COX7A1 (Cytochrome c oxidase subunit 7A1, mitochondrial), Bos taurus

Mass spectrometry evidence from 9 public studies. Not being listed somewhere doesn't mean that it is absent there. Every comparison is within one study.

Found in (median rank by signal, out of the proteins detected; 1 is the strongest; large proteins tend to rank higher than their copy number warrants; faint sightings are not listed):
  skeletal muscle  #280 of 940 (1 study)
  sperm  #390 of 1700 (1 study)
  longissimus thoracis muscle  #340 of 600 (1 study)
  embryo  #650 of 1700 (1 study)
  4-6 cell embryo  #800 of 1600 (1 study)
  8-12 cell embryo  #860 of 1600 (1 study)
  blastocyst  #960 of 2000 (1 study)
  anterior pituitary  #1500 of 3800 (1 study)
  testis  #1700 of 4400 (1 study)
  arcuate nucleus  #2300 of 4300 (1 study)

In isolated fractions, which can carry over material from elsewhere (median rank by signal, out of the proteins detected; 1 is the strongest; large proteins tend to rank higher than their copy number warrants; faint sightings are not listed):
  heart, mitochondria  #110 of 3500 (1 study)

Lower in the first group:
  anterior pituitary gland of 21-week-old Angus heifer calves | high plane of nutrition vs moderate plane of nutrition | 1.6-fold (n=12)